YAP1 – Yes associated protein 1, Canis lupus

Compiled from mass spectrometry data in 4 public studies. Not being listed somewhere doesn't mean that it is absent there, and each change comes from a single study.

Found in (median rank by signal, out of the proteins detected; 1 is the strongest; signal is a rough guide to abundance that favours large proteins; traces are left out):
endothelial colony-forming cells — #3500 of 7200 (1 study)

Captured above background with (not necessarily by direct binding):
OSBP-TurboID vs wild-type cells without TurboID [streptavidin pull-downs from canine MDCK cells stably expressing OSBP-TurboID-HA vs streptavidin pull-downs from wild-type canine MDCK cells without TurboID]: quantified only in DMSO (n=3)
BirA*-Afadin fusions vs BirA* alone [streptavidin pull-downs of biotinylated proteins from MDCK T23 cells]: quantified only in Afadin BioID (n=2)
Pals1-APEX2-EGFP with H2O2 (0 min) vs no-peroxide control [streptavidin pull-downs of APEX2 proximity-labelled proteins from MDCK-II cells]: quantified only in Pals1 0 min (n=3)